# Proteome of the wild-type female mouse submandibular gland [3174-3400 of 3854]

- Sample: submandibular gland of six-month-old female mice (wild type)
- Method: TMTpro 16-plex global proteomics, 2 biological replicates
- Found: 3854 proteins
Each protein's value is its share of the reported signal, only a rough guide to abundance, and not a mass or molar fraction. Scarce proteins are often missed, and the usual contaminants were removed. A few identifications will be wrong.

gene,abundance (ppm)
Hspa12a,14
Sp110,14
Gatad2a,14
Aars2,14
Nxn,14
Emilin1,13
Vps37c,13
Tmem126a,13
Exoc8,13
Ctnnal1,13
Cds1,13
Dido1,13
Entpd4,13
Rab22a,13
Mmab,13
Nisch,13
L3hypdh,13
Rab8b,13
Mrpl10,13
Mms19,13
Septin11,13
Ankrd13a,13
Cbfb,13
Serpinf1,13
Alg9,13
Focad,13
Mocs1,13
Ppwd1,13
Hacd3,13
Csnk2a2,13
Abhd5,13
Thoc7,13
Echdc2,13
Sec14l4,13
Gga2,13
Chst9,13
Clec2d,13
Enah,13
Nat10,13
Gtf2f1,13
Enpp4,13
Phykpl,13
Naaa,13
Pfn2,13
Nup35,13
Ergic2,13
Ank1,13
Akt1s1,13
Azgp1,13
Hscb,13
Chl1,13
Fblim1,13
Tma7,13
Washc4,13
Mtres1,13
Amdhd2,13
Mov10,13
Cdc26,13
Prpf3,13
Atp1a2,13
Mark2,13
Usp24,12
Mthfd1l,12
Avl9,12
Slc9a7,12
Aspscr1,12
Psmg1,12
Galnt10,12
Tnpo3,12
Clstn1,12
Ap1g2,12
Dynlt1,12
Carm1,12
Trip12,12
Rundc1,12
Dcaf7,12
Eno2,12
Vps50,12
Rnf121,12
Slc30a5,12
Mrps16,12
Exosc2,12
Ccdc12,12
Dis3l2,12
Lyar,12
Exoc3,12
Tax1bp1,12
Dip2b,12
Washc2,12
Erlin1,12
Acsl4,12
Mtus1,12
Gtf3c2,12
Rasef,12
Scyl3,12
Rptor,12
Xpot,12
Ptgr1,12
Bin2,12
Nrbp1,12
Pym1,12
Slc17a9,12
Wdr18,12
Itih3,12
Gtpbp4,12
Mrpl24,12
Abhd12,12
Hspbp1,12
Slc44a4,12
Trim2,12
Exosc9,12
Atxn2,12
Mrtfb,12
Supt6h,12
Smchd1,12
Alkbh5,12
Washc1,12
Dguok,12
Tab1,11
B3gat3,11
Snf8,11
Mrpl13,11
Oga,11
Wfdc2,11
Ftl1,11
Ubr2,11
Nbeal2,11
Acox1,11
Lsm4,11
Znrf2,11
Phkg2,11
Paf1,11
Nop2,11
Yipf6,11
Chmp1b2,11
Ppl,11
Lgals12,11
Kdm1a,11
Ca5b,11
Ube3c,11
Kif2a,11
Tbc1d17,11
Ppp1r8,11
Cbx5,11
Mad1l1,11
Rpa1,11
Anks1a,11
Cdc16,11
Dhfr,11
Entpd6,11
Crebbp,11
Gatd1,11
Eogt,11
Ppp2r1b,11
Mzb1,11
Timmdc1,11
Pelo,11
Znf185,11
Ubl4a,11
Usp6nl,11
Nin,11
Fmr1,11
Fuca1,11
Pdzd11,11
Ncbp3,11
Clcn5,11
Fgf1,11
Gpx2,11
Pvalb,11
Clcc1,11
Ifi211,11
Edem3,11
Tubg1,11
Dohh,11
Pgam5,11
Eif4g3,11
Snta1,11
Scamp4,11
Acp2,11
Tppp,10
Eif4ebp2,10
Cyp51a1,10
Spryd4,10
Nmnat3,10
Brox,10
Arhgap26,10
Nrbp2,10
Ralb,10
Pafah2,10
Usp8,10
Trim56,10
Ccdc91,10
Rab24,10
Atxn10,10
Plpp3,10
F8a1,10
Slc43a1,10
Rwdd1,10
Mapk12,10
Ncoa5,10
Cstf1,10
Trappc10,10
Cdc42ep4,10
Sqstm1,10
Nudt16,10
Rab33b,9.9
Cirbp,9.9
Hypk,9.9
Pkn2,9.9
Mrps33,9.9
Spg7,9.9
Ppig,9.8
Slc33a1,9.8
Ccny,9.8
Tbl3,9.8
Nubp2,9.8
Arap1,9.7
Prkab1,9.7
Meis2,9.7
Chmp7,9.7
Osbpl1a,9.7
Rab9a,9.7
Gstt2,9.7
Braf,9.7
Rwdd4,9.7
Rnf213,9.7
Slc12a9,9.7